# H6pd (GDH/6PGL endoplasmic bifunctional protein) in Mesocricetus auratus

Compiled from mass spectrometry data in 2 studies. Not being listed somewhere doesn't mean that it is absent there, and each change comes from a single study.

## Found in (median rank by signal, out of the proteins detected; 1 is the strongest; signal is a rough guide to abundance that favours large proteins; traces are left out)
BHK-21 cells	#1200 of 7000 (1 study)
inferior colliculus	#2800 of 5000 (1 study)

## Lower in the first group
4 °C cold exposure vs 37 °C [hamster BHK-21 fibroblast cells]: 1.5-fold (n=4)